# TG 18:1_18:2_26:1

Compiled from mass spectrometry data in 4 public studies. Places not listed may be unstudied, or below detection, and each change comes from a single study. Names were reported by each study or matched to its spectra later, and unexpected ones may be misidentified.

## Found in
- whole body (Haemonchus contortus): 1 study
- blood plasma (Homo sapiens): 1 study
- adipose tissue (Mus musculus): 1 study
- blood plasma (Mus musculus): 1 study